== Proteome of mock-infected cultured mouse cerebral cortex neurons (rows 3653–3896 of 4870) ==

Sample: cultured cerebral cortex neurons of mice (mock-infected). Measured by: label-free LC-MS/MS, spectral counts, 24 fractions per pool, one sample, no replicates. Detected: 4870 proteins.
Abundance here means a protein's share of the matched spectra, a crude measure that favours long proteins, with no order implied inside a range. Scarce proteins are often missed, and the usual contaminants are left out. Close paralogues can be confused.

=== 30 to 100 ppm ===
Alpha- and gamma-adaptin-binding protein p34 (Aagab); Mitochondrial potassium channel ATP-binding subunit (Abcb8); Lysosomal acid phosphatase (Acp2); Acylphosphatase-1 (Acyp1); Adenosine deaminase (Ada); Disintegrin and metalloproteinase domain-containing protein 9 (Adam9); Allograft inflammatory factor 1-like (Aif1l); A-kinase anchor protein 10, mitochondrial (Akap10); Proline-rich AKT1 substrate 1 (Akt1s1); AKT-interacting protein (Aktip); Archaemetzincin-2 (Amz2); Annexin A4 (Anxa4); AP-2 complex subunit sigma (Ap2s1); Amyloid beta precursor like protein 2 (Aplp2).
Rho guanine nucleotide exchange factor 17 (Arhgef17); Rho guanine nucleotide exchange factor 18 (Arhgef18); Rho guanine nucleotide exchange factor 40 (Arhgef40); AT-rich interactive domain-containing protein 4B (Arid4b); Activating transcription factor 7-interacting protein 1 (Atf7ip); Sodium/potassium-transporting ATPase subunit beta-2 (Atp1b2); Attractin-like protein 1 (Atrnl1); BRISC and BRCA1-A complex member 1 (Babam1); BRCA2 and CDKN1A-interacting protein (Bccip); Protein bicaudal D homolog 1 (Bicd1); Bridge-like lipid transfer protein family member 3B (Bltp3b); Caspase-2 (Casp2); Coiled-coil domain-containing protein 25 (Ccdc25); Coiled-coil domain-containing protein 9 (Ccdc9).
Coiled-coil domain-containing protein 91 (Ccdc91); Cyclin-Y (Ccny); CD81 antigen (Cd81); Translation initiation factor eIF2 assembly protein (Cdc123); Cadherin-13 (Cdh13); Cyclin-dependent kinase 16 (Cdk16); Threonylcarbamoyladenosine tRNA methylthiotransferase (Cdkal1); Chromodomain-helicase-DNA-binding protein 7 (Chd7); Protein capicua homolog (Cic); Protein CIP2A (Cip2a); Citron Rho-interacting kinase (Cit); CCR4-NOT transcription complex subunit 11 (Cnot11); CCR4-NOT transcription complex subunit 7 (Cnot7); 2',3'-cyclic-nucleotide 3'-phosphodiesterase (Cnp).
NADPH-dependent 3-demethoxyubiquinone 3-hydroxylase, mitochondrial (Coq7); Cytoplasmic polyadenylation element-binding protein 2 (Cpeb2); Oxygen-dependent coproporphyrinogen-III oxidase, mitochondrial (Cpox); Protein cereblon (Crbn); CTD small phosphatase-like protein 2 (Ctdspl2); CXXC-type zinc finger protein 1 (Cxxc1); Cytohesin-1 (Cyth1); 2,4-dienoyl-CoA reductase [(3E)-enoyl-CoA-producing], mitochondrial (Decr1); DENN domain-containing protein 10 (Dennd10); Dehydrogenase/reductase SDR family member 4 (Dhrs4); Disks large-associated protein 1 (Dlgap1); DnaJ homolog subfamily B member 5 (Dnajb5); DnaJ homolog subfamily C member 5 (Dnajc5); Deoxyhypusine hydroxylase (Dohh).
EEF1A lysine methyltransferase 1 (Eef1akmt1); Engulfment and cell motility protein 1 (Elmo1/Elmo2); ER membrane protein complex subunit 4 (Emc4); Endonuclease domain-containing 1 protein (Endod1); Transcription and mRNA export factor ENY2 (Eny2); Ephrin type-B receptor 1 (Ephb1); General transcription and DNA repair factor IIH helicase/translocase subunit XPB (Ercc3); Erlin-1 (Erlin1); ESF1 homolog (Esf1); Extended synaptotagmin-2 (Esyt2); Exosome complex component RRP41 (Exosc4); Oxaloacetate tautomerase Fahd2a, mitochondrial (Fahd2a); Fas apoptotic inhibitory molecule 1 (Faim); Protein FAM118A (Fam118a).
Protein FAM162A (Fam162a); Protein FAM76B (Fam76b); Protein FAM98A (Fam98a/Fam98b); F-box/WD repeat-containing protein 11 (Fbxw11); F-BAR domain only protein 2 (Fcho2); Protein fem-1 homolog A-A (Fem1aa/Fem1al); FERRY endosomal RAB5 effector complex subunit 3 (Ferry3); Protein farnesyltransferase subunit beta (Fntb); Forkhead box protein G1 (Foxg1); Polypeptide N-acetylgalactosaminyltransferase 16 (Galnt16); Gigaxonin (Gan); Ganglioside-induced differentiation-associated protein 2 (Gdap2); G kinase-anchoring protein 1 (Gkap1); Glucocorticoid modulatory element-binding protein 1 (Gmeb1).
Glucocorticoid modulatory element-binding protein 2 (Gmeb2); GEM-interacting protein (Gmip); Mannose-1-phosphate guanylyltransferase regulatory subunit alpha (Gmppa); Dihydroxyacetone phosphate acyltransferase (Gnpat); Glycerol-3-phosphate acyltransferase 4 (Gpat4); G patch domain-containing protein 1 (Gpatch1); Protein Aster-A (Gramd1a); Glutamate receptor 1 (Gria1); Glutathione S-transferase A4 (Gsta4); Glutathione S-transferase Mu 7 (Gstm7); Glycogen [starch] synthase, muscle (Gys1); Intracellular hyaluronan-binding protein 4 (Habp4); Histone deacetylase 4 (Hdac4); Histone deacetylase 5 (Hdac5).
(3R)-3-hydroxyacyl-CoA dehydrogenase (Hsd17b8); Islet cell autoantigen 1-like protein (Ica1l); Intraflagellar transport protein 172 homolog (Ift172); Protein IMPACT (Impact); Insulin receptor (Insr); Integrator complex subunit 10 (Ints10); Integrator complex subunit 6 (Ints6); Integrator complex subunit 8 (Ints8); Importin-8 (Ipo8); IQ motif and SEC7 domain-containing protein 2 (Iqsec2); Iron-sulfur cluster assembly 1 homolog, mitochondrial (Isca1); Protein jagunal homolog 1 (Jagn1); Histone acetyltransferase KAT5 (Kat5); Kelch-like protein 22 (Klhl22).
Histone-lysine N-methyltransferase 2B (Kmt2b); Kinetochore-associated protein 1 (Kntc1); Ligand-dependent nuclear receptor corepressor-like protein (Lcorl); Serine/threonine-protein kinase LMTK2 (Lmtk2); Low-density lipoprotein receptor-related protein 8 (Lrp8); Leucine-rich repeat-containing protein 20 (Lrrc20); Leucine-rich repeat-containing protein 4B (Lrrc4b); Macoilin (Maco1); E3 ubiquitin-protein transferase MAEA (Maea); Dual specificity mitogen-activated protein kinase kinase 3 (Map2k3/Map2k6); E3 ubiquitin-protein ligase MARCHF5 (Marchf5); MAP/microtubule affinity-regulating kinase 4 (Mark4); Microtubule-associated serine/threonine-protein kinase 2 (Mast2); Chromatin modification-related protein MEAF6 (Meaf6).
Mediator of RNA polymerase II transcription subunit 13 (Med13); 7SK snRNA methylphosphate capping enzyme (Mepce); tRNA (guanine-N(7)-)-methyltransferase (Mettl1); RNA-binding protein MEX3B (Mex3b); MICAL-like protein 1 (Micall1); Calcium uptake protein 1, mitochondrial (Micu1); Calcium uptake protein 2, mitochondrial (Micu2); Mid1-interacting protein 1 (Mid1ip1); Protein MIX23 (Mix23); DNA mismatch repair protein Mlh1 (Mlh1); Corrinoid adenosyltransferase MMAB (Mmab); Multiple PDZ domain protein (Mpdz); Metallophosphoesterase domain-containing protein 1 (Mpped1); Methylthioribose-1-phosphate isomerase (Mri1).
Neurocalcin-delta (Ncald); Nuclear cap-binding protein subunit 3 (Ncbp3); Protein arginine methyltransferase NDUFAF7, mitochondrial (Ndufaf7); Negative elongation factor A (Nelfa); Negative elongation factor D (Nelfcd); Neuropilin and tolloid-like protein 2 (Neto2); Nitric oxide-associated protein 1 (Noa1); Nucleolar complex protein 3 homolog (Noc3l); NPC intracellular cholesterol transporter 1 (Npc1); Neuronal pentraxin receptor (Nptxr); Inositol polyphosphate 5-phosphatase OCRL (Ocrl); Outer dense fiber protein 2 (Odf2); 5-oxoprolinase (Oplah); Optineurin (Optn).
Serine/threonine-protein kinase PAK 6 (Pak6); Partitioning defective 3 homolog (Pard3); Probable proline--tRNA ligase, mitochondrial (Pars2); Peroxisomal ATPase PEX6 (Pex6); Phosphatase and actin regulator 1 (Phactr1); PRKCA-binding protein (Pick1); PIH1 domain-containing protein 1 (Pih1d1); Phosphatidylinositol 3-kinase regulatory subunit beta (Pik3r2); E3 ubiquitin-protein ligase Praja-2 (Pja2); Multifunctional procollagen lysine hydroxylase and glycosyltransferase LH3 (Plod3); Protein PML (Pml); Podocalyxin-like protein 2 (Podxl2); PR domain zinc finger protein 8 (Prdm8); PRKR-interacting protein 1 (Prkrip1).
Protein arginine N-methyltransferase 3 (Prmt3); Pre-mRNA-processing factor 39 (Prpf39); Ras-related protein Rab-24 (Rab24); Rap guanine nucleotide exchange factor 4 (Rapgef4); Retinoblastoma-associated protein (Rb1); REST corepressor 1 (Rcor1); Arginine-glutamic acid dipeptide repeats protein (Rere); Regulator of G-protein signaling 10 (Rgs10); RAB7A-interacting MON1-CCZ1 complex subunit 1 (Rimoc1); E3 ubiquitin-protein ligase RING1 (Ring1); E3 ubiquitin-protein ligase RLIM (Rlim); Regulator of microtubule dynamics protein 1 (Rmdn1); Protein rogdi homolog (Rogdi); Ribosomal protein S6 kinase delta-1 (Rps6kc1).
Pseudouridylate synthase RPUSD2 (Rpusd2); Ribosomal RNA processing protein 1 homolog B (Rrp1b); Histone deacetylase complex subunit SAP130 (Sap130); Secretory carrier-associated membrane protein 3 (Scamp3); Sec1 family domain-containing protein 2 (Scfd2); Stromal cell-derived factor 2 (Sdf2); Protein transport protein Sec61 subunit beta (Sec61b); Suppressor of IKBKE 1 (Sike1); SLAIN motif-containing protein 2 (Slain2); Excitatory amino acid transporter 3 (Slc1a1); Mitochondrial carnitine/acylcarnitine carrier protein (Slc25a20); Probable RNA polymerase II nuclear localization protein SLC7A6OS (Slc7a6os); Protein-lysine N-trimethyltransferase SMYD5 (Smyd5); Smad nuclear-interacting protein 1 (Snip1).
Sorting nexin-29 (Snx29); Sorting nexin-7 (Snx7); Sortilin (Sort1); Cytospin-B (Specc1); Alpha-2,8-sialyltransferase 8B (St8sia2); Serine/threonine-protein kinase 3 (Stk3); Polycomb protein Suz12 (Suz12); Synaptic vesicle 2-related protein (Svop); Switch-associated protein 70 (Swap70); Syntabulin (Sybu); Synaptogyrin-3 (Syngr3); Transcription initiation factor TFIID subunit 5 (Taf5); TAF6-like RNA polymerase II p300/CBP-associated factor-associated factor 65 kDa subunit 6L (Taf6l); Transducin beta-like protein 2 (Tbl2).
Tyrosyl-DNA phosphodiesterase 1 (Tdp1); Teneurin-3 (Tenm3); Methylcytosine dioxygenase TET3 (Tet3); Fructose-2,6-bisphosphatase TIGAR (Tigar); Transmembrane and coiled-coil domains protein 2 (Tmcc2); Putative divalent cation/proton antiporter TMEM165 (Tmem165); Cell cycle control protein 50A (Tmem30a); Transmembrane protein 87A (Tmem87a); Poly [ADP-ribose] polymerase tankyrase-1 (Tnks); TOX high mobility group box family member 4 (Tox4); Apoptosis-stimulating of p53 protein 2 (Tp53bp2); Trafficking protein particle complex subunit 4 (Trappc4); tRNA-splicing endonuclease subunit Sen34 (Tsen34); Testis-specific Y-encoded-like protein 5 (Tspyl5).
U5 small nuclear ribonucleoprotein TSSC4 (Tssc4); Tetratricopeptide repeat protein 19, mitochondrial (Ttc19); Upstream-binding protein 1 (Ubp1); Ufm1-specific protease 2 (Ufsp2); Cytochrome b-c1 complex subunit 8 (Uqcrq); Ubiquitin carboxyl-terminal hydrolase 28 (Usp28); U3 small nucleolar RNA-associated protein 6 homolog (Utp6); Vacuole membrane protein 1 (Vmp1); Serine/threonine-protein kinase VRK3 (Vrk3); von Willebrand factor A domain-containing protein 8 (Vwa8); Actin-binding protein WASF3 (Wasf3); WD repeat-containing protein 41 (Wdr41); WD repeat-containing protein 54 (Wdr54); YEATS domain-containing protein 4 (Yeats4).
Protein zer-1 homolog (Zer1); Zinc finger protein 57 (Zfp57); Zinc finger FYVE domain-containing protein 26 (Zfyve26); Zinc finger protein 281 (Znf281); Zinc finger protein 428 (Znf428); U2 small nuclear ribonucleoprotein auxiliary factor 35 kDa subunit-related protein 2-like (Zrsr2-ps1).